**Effect of the GCN2 inhibitor GCN2iB on mouse MBEC4 brain endothelial cells in normal medium**

Mouse MBEC4 brain capillary endothelial cells, a blood-brain barrier model, were treated with GCN2iB or DMSO vehicle in normal arginine-containing medium. GCN2iB inhibits GCN2 (EIF2AK4), a kinase that responds to uncharged tRNAs by phosphorylating eIF2alpha and thereby increasing translation of ATF4. ATF4 drives genes for amino acid transport, amino acid synthesis and one-carbon metabolism.

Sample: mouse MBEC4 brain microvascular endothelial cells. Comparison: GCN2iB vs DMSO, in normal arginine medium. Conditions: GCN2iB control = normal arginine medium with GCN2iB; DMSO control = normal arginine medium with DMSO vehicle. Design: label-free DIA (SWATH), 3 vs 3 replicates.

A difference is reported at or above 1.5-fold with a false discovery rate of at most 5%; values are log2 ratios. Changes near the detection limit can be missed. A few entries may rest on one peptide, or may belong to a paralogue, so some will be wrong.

Of 5968 proteins tested, 38 were higher and 63 lower in “GCN2iB control” than in “DMSO control”.

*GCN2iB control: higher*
Coronin-1A (Coro1a) [O89053] — +1.4, q=0.0002
Proteasome maturation protein (Pomp) [Q9CQT5] — +1.3, q=7e-06
Lymphokine-activated killer T-cell-originated protein kinase (Pbk) [Q9JJ78] — +1.1, q=2e-07
Protein YIF1A (Yif1a) [Q91XB7] — +1.1, q=0.02
Ubiquitin-conjugating enzyme E2 S (Ube2s) [Q921J4] — +1.0, q=7e-07
Insulin-like growth factor-binding protein 7 (Igfbp7) [Q61581] — +1.0, q=0.006
Complement C4-B (C4b) [P01029] — +1.0, q=0.002
Deoxyribonuclease-1-like 1 (Dnase1l1) [Q9D7J6] — +1.0, q=0.03
G1/S-specific cyclin-E2 (Ccne2) [Q9Z238] — +0.9, q=0.04
Leucine-rich repeat-containing protein 58 (Lrrc58) [Q3UGP9] — +0.9, q=2e-06
Protease-associated domain-containing protein 1 (Pradc1) [Q9D9N8] — +0.9, q=0.0007
Transcription factor 19-like protein (Tcf19) [Q99KJ5] — +0.9, q=2e-05
Fos-related antigen 1 (Fosl1) [P48755] — +0.9, q=0.01
Endonuclease 8-like 3 (Neil3) [Q8K203] — +0.8, q=0.02
Thymidine kinase, cytosolic (Tk1) [P04184] — +0.8, q=0.003
Single-stranded DNA-binding protein 3 (Ssbp3/Ssbp2) [Q9D032] — +0.8, q=0.0001
Cdc42 effector protein 2 (Cdc42ep2) [Q8JZX9] — +0.7, q=0.002
BAR/IMD domain-containing adapter protein 2-like 1 (Baiap2l1) [Q9DBJ3] — +0.7, q=0.01
Etoposide-induced protein 2.4 (Ei24) [Q61070] — +0.7, q=0.002
Ubiquitin carboxyl-terminal hydrolase 46 (Usp46) [P62069] — +0.7, q=0.04
PCNA-associated factor (Pclaf) [Q9CQX4] — +0.7, q=2e-06
Zinc finger protein 281 (Znf281) [Q99LI5] — +0.7, q=0.05
Histone H1.2 (H1-2) [P15864] — +0.7, q=0.0002
Endothelial differentiation-related factor 1 (Edf1) [Q9JMG1] — +0.7, q=1e-05
NGFI-A-binding protein 1 (Nab1) [Q61122] — +0.7, q=0.03
Iron-responsive element-binding protein 2 (Ireb2) [Q811J3] — +0.7, q=0.004
Nucleolar and spindle-associated protein 1 (Nusap1) [Q9ERH4] — +0.7, q=0.0007
Amyloid beta precursor protein binding family B member 2 (Apbb2) [Q9DBR4] — +0.7, q=0.0001
Maternal embryonic leucine zipper kinase (Melk) [Q61846] — +0.7, q=0.008
Nuclear envelope phosphatase-regulatory subunit 1 (Cnep1r1) [Q3UJ81] — +0.6, q=0.003
Dual specificity mitogen-activated protein kinase kinase 5 (Map2k5) [Q9WVS7] — +0.6, q=0.02
UPF0547 protein C16orf87 homolog (Q9CR55) — +0.6, q=0.009
CCAAT/enhancer-binding protein delta (Cebpd) [Q00322] — +0.6, q=0.02
Leucine-rich repeats and immunoglobulin-like domains protein 1 (Lrig1) [P70193] — +0.6, q=0.02
Eukaryotic translation initiation factor 4E-binding protein 2 (Eif4ebp2) [P70445] — +0.6, q=0.003
Coilin (Coil) [Q5SU73] — +0.6, q=0.01
Cysteine-rich protein 1 (Crip1) [P63254] — +0.6, q=0.005
Probable glutathione peroxidase 8 (Gpx8) [Q9D7B7] — +0.6, q=0.0003

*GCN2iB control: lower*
Acyl-coenzyme A thioesterase 2, mitochondrial (Acot2) [Q9QYR9] — -1.7, q=2e-08
STEAP1 protein (Steap1) [Q9CWR7] — -1.5, q=0.0001
StAR-related lipid transfer protein 5 (Stard5) [Q9EPQ7] — -1.5, q=7e-05
Growth hormone-inducible transmembrane protein (Ghitm) [Q91VC9] — -1.4, q=0.0002
Cystathionine gamma-lyase (Cth) [Q8VCN5] — -1.4, q=1e-07
Sodium- and chloride-dependent glycine transporter 1 (Slc6a9) [P28571] — -1.4, q=9e-06
Neutral amino acid transporter B(0) (Slc1a5) [P51912] — -1.3, q=2e-07
High affinity cationic amino acid transporter 1 (Slc7a1) [Q09143] — -1.2, q=3e-07
Protein NDRG1 (Ndrg1) [Q62433] — -1.2, q=2e-07
Pyrroline-5-carboxylate reductase 1, mitochondrial (Pycr1) [Q922W5] — -1.1, q=2e-07
Neutral amino acid transporter A (Slc1a4) [O35874] — -1.1, q=8e-07
NADH-cytochrome b5 reductase 1 (Cyb5r1) [Q9DB73] — -1.1, q=2e-07
Mitochondrial 10-formyltetrahydrofolate dehydrogenase (Aldh1l2/Aldh1l1) [Q8K009] — -1.1, q=2e-07
Alanine aminotransferase 2 (Gpt2) [Q8BGT5] — -1.1, q=2e-07
Tumor necrosis factor alpha-induced protein 2 (Tnfaip2) [Q61333] — -1.0, q=5e-05
Myotubularin (Mtm1) [Q9Z2C5] — -1.0, q=0.001
Bifunctional methylenetetrahydrofolate dehydrogenase/cyclohydrolase, mitochondrial (Mthfd2) [P18155] — -0.9, q=1e-06
Inactive phospholipase C-like protein 2 (Plcl2) [Q8K394] — -0.9, q=0.008
Lon protease homolog, mitochondrial (Lonp1) [Q8CGK3] — -0.9, q=4e-07
Protein Niban 1 (Niban1) [Q3UW53] — -0.9, q=4e-05
Cystine/glutamate transporter (Slc7a11) [Q9WTR6] — -0.9, q=0.005
Phosphoenolpyruvate carboxykinase [GTP], mitochondrial (Pck2) [Q8BH04] — -0.9, q=5e-07
All-trans-retinol dehydrogenase [NAD(+)] ADH7 (Adh7) [Q64437] — -0.9, q=5e-07
Fatty acid desaturase 3 (Fads3) [Q9JJE7] — -0.9, q=2e-05
ERO1-like protein alpha (Ero1a) [Q8R180] — -0.9, q=7e-07
R3H domain-containing protein 4 (R3hdm4) [Q4VBF2] — -0.8, q=0.0002
Amino acid transporter heavy chain SLC3A2 (Slc3a2) [P10852] — -0.8, q=7e-07
Retinoid-inducible serine carboxypeptidase (Scpep1) [Q920A5] — -0.8, q=7e-07
Heme oxygenase 1 (Hmox1) [P14901] — -0.8, q=8e-07
Phosphoserine phosphatase (Psph) [Q99LS3] — -0.8, q=8e-07
Exportin-T (Xpot) [Q9CRT8] — -0.8, q=8e-07
Large neutral amino acids transporter small subunit 1 (Slc7a5) [Q9Z127] — -0.8, q=8e-07
HCLS1-associated protein X-1 (Hax1) [O35387] — -0.8, q=0.0002
Delta-1-pyrroline-5-carboxylate synthase (Aldh18a1) [Q9Z110] — -0.8, q=1e-06
Pre-B-cell leukemia transcription factor-interacting protein 1 (Pbxip1) [Q3TVI8] — -0.8, q=0.01
Zinc finger protein 131 (Znf131) [Q8K3J5] — -0.8, q=0.04
Sodium-coupled neutral amino acid symporter 2 (Slc38a2) [Q8CFE6] — -0.8, q=1e-06
ATP-dependent DNA helicase Q4 (Recql4) [Q75NR7] — -0.8, q=0.005
Aspartate aminotransferase, cytoplasmic (Got1) [P05201] — -0.7, q=1e-06
Oxygen-dependent coproporphyrinogen-III oxidase, mitochondrial (Cpox) [P36552] — -0.7, q=1e-06
Putative GTP-binding protein 6 (Gtpbp6) [Q3U6U5] — -0.7, q=0.03
Ectopic P granules protein 5 homolog (Epg5) [Q80TA9] — -0.7, q=0.0005
Transcription factor E3 (Tfe3) [Q64092] — -0.7, q=0.0002
Leucine--tRNA ligase, cytoplasmic (Lars1) [Q8BMJ2] — -0.7, q=2e-06
Ras-related protein Rab-39B (Rab39b) [Q8BHC1] — -0.7, q=5e-05
PHD finger protein 10 (Phf10) [Q9D8M7] — -0.7, q=0.0002
Protein CMSS1 (Cmss1) [Q9CZT6] — -0.7, q=0.0001
Interferon-related developmental regulator 2 (Ifrd2) [Q9D8U0] — -0.7, q=0.0006
Erlin-1 (Erlin1) [Q91X78] — -0.7, q=2e-05
N-acylglucosamine 2-epimerase (Renbp) [P82343] — -0.7, q=7e-06
Protein prune homolog 2 (Prune2) [Q52KR3] — -0.7, q=9e-05
DNA replication factor Cdt1 (Cdt1) [Q8R4E9] — -0.7, q=0.0008
Serine/threonine-protein kinase RIO1 (Riok1) [Q922Q2] — -0.6, q=0.0002
Lysophosphatidic acid phosphatase type 6 (Acp6) [Q8BP40] — -0.6, q=0.0007
Probable RNA-binding protein EIF1AD (Eif1ad) [Q3THJ3] — -0.6, q=0.0001
Thymocyte nuclear protein 1 (Thyn1) [Q91YJ3] — -0.6, q=0.003
GTP-binding protein 2 (Gtpbp2) [Q3UJK4] — -0.6, q=0.002
Sodium-coupled neutral amino acid symporter 1 (Slc38a1) [Q8K2P7] — -0.6, q=0.001
Asparagine synthetase [glutamine-hydrolyzing] (Asns) [Q61024] — -0.6, q=7e-06
oxoglutarate dehydrogenase (succinyl-transferring) (Ogdhl) [B2RXT3] — -0.6, q=0.003
Inhibitor of Bruton tyrosine kinase (Ibtk) [Q6ZPR6] — -0.6, q=0.002
DENN/MADD domain containing 4A (Dennd4a) [E9Q8V6] — -0.6, q=0.03
Receptor expression-enhancing protein 6 (Reep6) [Q9JM62] — -0.6, q=0.003

The decreases are dominated by known ATF4 targets. These include the amino acid transporters Slc7a1, Slc1a5, Slc1a4, Slc3a2, Slc7a11 and Slc6a9, and the enzymes cystathionine gamma-lyase, Pycr1, Gpt2, Pck2, Mthfd2 and Aldh1l2, which points to basal GCN2 signalling even in normal medium.